Rattus norvegicus Slc5a2, Sodium/glucose cotransporter 2 [P53792]

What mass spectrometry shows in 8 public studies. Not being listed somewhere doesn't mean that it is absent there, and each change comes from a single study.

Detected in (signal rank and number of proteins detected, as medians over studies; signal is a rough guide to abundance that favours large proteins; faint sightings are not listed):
- urine [#150 of 1900 (1 study)]
- kidney tubules [#380 of 5900 (1 study)]
- glomerulus [#620 of 6200 (1 study)]
- kidney [#940 of 4000 (6 studies, 220 to 1500)]

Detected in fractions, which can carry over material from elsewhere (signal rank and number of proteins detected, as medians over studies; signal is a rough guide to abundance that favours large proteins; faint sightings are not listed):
- kidney, mitochondria [#180 of 810 (1 study)]

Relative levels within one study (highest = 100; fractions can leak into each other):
- kidney 100

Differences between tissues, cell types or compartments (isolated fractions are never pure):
- Rattus norvegicus | kidney vs lung | quantified only in kidney (n=8, technical repeats)
- Rattus norvegicus | tubules vs glomeruli, after ex vivo perifusion | 2.1x higher (n=3)
- Rattus norvegicus | lung vs kidney | quantified only in kidney (n=4)
- Rattus norvegicus | testis vs kidney | quantified only in kidney (n=4)